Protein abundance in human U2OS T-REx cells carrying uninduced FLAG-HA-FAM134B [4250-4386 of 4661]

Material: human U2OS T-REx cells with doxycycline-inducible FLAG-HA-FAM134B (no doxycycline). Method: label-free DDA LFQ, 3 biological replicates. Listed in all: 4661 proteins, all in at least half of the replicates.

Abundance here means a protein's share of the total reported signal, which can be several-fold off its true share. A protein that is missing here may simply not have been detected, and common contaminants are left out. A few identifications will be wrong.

symbol,name,amount (ppm)
MICAL3,[F-actin]-monooxygenase MICAL3,3.3
CASP4,Caspase-4,3.3
GNAI1,Guanine nucleotide-binding protein G(i) subunit alpha-1,3.3
USP48,Ubiquitin carboxyl-terminal hydrolase 48,3.3
ZFAND6,AN1-type zinc finger protein 6,3.3
TBC1D22A,TBC1 domain family member 22A,3.3
ZNF658/ZNF892,Zinc finger protein 658,3.3
BORCS5,BLOC-1-related complex subunit 5,3.2
RND3,Rho-related GTP-binding protein RhoE,3.2
CMTR2,Cap-specific mRNA (nucleoside-2'-O-)-methyltransferase 2,3.2
NCS1,Neuronal calcium sensor 1,3.2
NOC2L,Nucleolar complex protein 2 homolog,3.2
CEP97,Centrosomal protein of 97 kDa,3.2
MAP2K7,Dual specificity mitogen-activated protein kinase kinase 7,3.2
WBP4,WW domain-binding protein 4,3.2
PDLIM3,PDZ and LIM domain protein 3,3.2
TFE3/MITF,Transcription factor E3,3.2
MIER1,Mesoderm induction early response protein 1,3.2
ARG2,"Arginase-2, mitochondrial",3.2
RANGRF,Ran guanine nucleotide release factor,3.2
WEE1,Wee1-like protein kinase,3.2
ZBTB21,Zinc finger and BTB domain-containing protein 21,3.2
GDAP1,Ganglioside-induced differentiation-associated protein 1,3.2
APP,Amyloid-beta precursor protein,3.2
SLX9,Ribosome biogenesis protein SLX9 homolog,3.2
ZNF609,Zinc finger protein 609,3.2
SUN2,SUN domain-containing protein 2,3.1
MOCOS,Molybdenum cofactor sulfurase,3.1
UBA52,Ubiquitin-ribosomal protein eL40 fusion protein,3.1
ARL6,ADP-ribosylation factor-like protein 6,3.1
ARK2N,Protein ARK2N,3.1
INTS1,Integrator complex subunit 1,3.1
SERPINE1,Plasminogen activator inhibitor 1,3.1
CCDC85C,Coiled-coil domain-containing protein 85C,3.1
PEX11B,Peroxisomal membrane protein 11B,3.1
VPS35L,VPS35 endosomal protein-sorting factor-like,3.1
TUT4,Terminal uridylyltransferase 4,3.1
PRKAB1,5'-AMP-activated protein kinase subunit beta-1,3.1
CHTOP,Chromatin target of PRMT1 protein,3.1
TOR4A,Torsin-4A,3.1
SELENOO,"Protein adenylyltransferase SelO, mitochondrial",3.1
CREG1,Protein CREG1,3.1
SMAP2,Stromal membrane-associated protein 2,3
FAM98C,Protein FAM98C,3
TARS3,"Threonine--tRNA ligase 2, cytoplasmic",3
C1D,Nuclear nucleic acid-binding protein C1D,3
VPS37C,Vacuolar protein sorting-associated protein 37C,3
ANKRD2,Ankyrin repeat domain-containing protein 2,3
BOLA1,BolA-like protein 1,3
RCHY1,RING finger and CHY zinc finger domain-containing protein 1,3
TMT1B,Thiol S-methyltransferase TMT1B,3
PDIA5,Protein disulfide-isomerase A5,3
EML3,Echinoderm microtubule-associated protein-like 3,3
NHP2,H/ACA ribonucleoprotein complex subunit 2,3
WRN,Bifunctional 3'-5' exonuclease/ATP-dependent helicase WRN,3
DEPDC7,DEP domain-containing protein 7,3
TRMT2A,tRNA (uracil-5-)-methyltransferase homolog A,3
RUFY3,Protein RUFY3,3
COL14A1,Collagen alpha-1(XIV) chain,3
CASK,Peripheral plasma membrane protein CASK,3
PAXBP1,PAX3- and PAX7-binding protein 1,3
SLC44A1,Choline transporter-like protein 1,3
TATDN3,Deoxyribonuclease TATDN3,3
WRNIP1,ATPase WRNIP1,3
C2orf69,Mitochondrial protein C2orf69,3
SMAD2,Mothers against decapentaplegic homolog 2,3
TPX2,Targeting protein for Xklp2,2.9
NOL3,Nucleolar protein 3,2.9
CEP85,Centrosomal protein of 85 kDa,2.9
PLA2G15,Lysosomal phospholipase A and acyltransferase,2.9
ERCC1,DNA excision repair protein ERCC-1,2.9
ERF,ETS domain-containing transcription factor ERF,2.9
TEX2,Testis-expressed protein 2,2.9
RPTOR,Regulatory-associated protein of mTOR,2.9
PPP1R18,Phostensin,2.9
ACAD8,"Isobutyryl-CoA dehydrogenase, mitochondrial",2.9
CD320,CD320 antigen,2.9
RFPL4AL1/RFPL4A,Ret finger protein-like 4A-like protein 1,2.9
ABL2/ABL1,Tyrosine-protein kinase ABL2,2.9
COL6A2,Collagen alpha-2(VI) chain,2.9
PLD3,5'-3' exonuclease PLD3,2.9
SRR,Serine racemase,2.9
SAP130,Histone deacetylase complex subunit SAP130,2.9
PRKRIP1,PRKR-interacting protein 1,2.8
ATG2A,Autophagy-related protein 2 homolog A,2.8
NQO2,Ribosyldihydronicotinamide dehydrogenase [quinone],2.8
JMJD7/PLA2G4B,Bifunctional peptidase and (3S)-lysyl hydroxylase JMJD7,2.8
AMD1,S-adenosylmethionine decarboxylase proenzyme,2.8
SYNRG,Synergin gamma,2.8
COG8,Conserved oligomeric Golgi complex subunit 8,2.8
CCDC97,Coiled-coil domain-containing protein 97,2.8
SLC27A1,Long-chain fatty acid transport protein 1,2.8
PCIF1,mRNA (2'-O-methyladenosine-N(6)-)-methyltransferase,2.8
SDE2,Splicing regulator SDE2,2.8
APPL2,DCC-interacting protein 13-beta,2.8
CAPN7,Calpain-7,2.8
OAS3,2'-5'-oligoadenylate synthase 3,2.8
RASA1,Ras GTPase-activating protein 1,2.8
NDUFA12,NADH dehydrogenase [ubiquinone] 1 alpha subcomplex subunit 12,2.8
CKAP2,Cytoskeleton-associated protein 2,2.8
COQ3,"Ubiquinone biosynthesis O-methyltransferase, mitochondrial",2.8
FBXO9,F-box only protein 9,2.8
TTK,Dual specificity protein kinase TTK,2.7
LRCH2,Leucine-rich repeat and calponin homology domain-containing protein 2,2.7
MED25,Mediator of RNA polymerase II transcription subunit 25,2.7
RBM5,RNA-binding protein 5,2.7
PI4KA,Phosphatidylinositol 4-kinase alpha,2.7
RRP1,Ribosomal RNA processing protein 1 homolog A,2.7
PHKB,Phosphorylase b kinase regulatory subunit beta,2.7
NDUFB1,NADH dehydrogenase [ubiquinone] 1 beta subcomplex subunit 1,2.7
ARMC10,Armadillo repeat-containing protein 10,2.7
PIK3C3,Phosphatidylinositol 3-kinase catalytic subunit type 3,2.7
PHLDB2,Pleckstrin homology-like domain family B member 2,2.7
PTTG2/PTTG1/PTTG3P,Securin-2,2.7
CCDC30,Coiled-coil domain-containing protein 30,2.7
COG3,Conserved oligomeric Golgi complex subunit 3,2.7
PTRH1,Peptidyl-tRNA hydrolase,2.7
CEP78,Centrosomal protein of 78 kDa,2.7
DDX28,Probable ATP-dependent RNA helicase DDX28,2.7
GATB,"Glutamyl-tRNA(Gln) amidotransferase subunit B, mitochondrial",2.7
SELENON,Selenoprotein N,2.7
AP1S2,AP-1 complex subunit sigma-2,2.7
TMEM65,Transmembrane protein 65,2.7
ALMS1,Centrosome-associated protein ALMS1,2.7
PHC2,Polyhomeotic-like protein 2,2.6
OGFOD2,2-oxoglutarate and iron-dependent oxygenase domain-containing protein 2,2.6
PALD1,Paladin,2.6
GOLM1,Golgi membrane protein 1,2.6
SFXN2,Sideroflexin-2,2.6
TMCO1,Calcium load-activated calcium channel,2.6
MICALL2,MICAL-like protein 2,2.6
CCNK,Cyclin-K,2.6
POGLUT1,Protein O-glucosyltransferase 1,2.6
UTP18,U3 small nucleolar RNA-associated protein 18 homolog,2.6
PHAF1,Phagosome assembly factor 1,2.6
BIRC2,Baculoviral IAP repeat-containing protein 2,2.6
MT-CO2,Cytochrome c oxidase subunit 2,2.6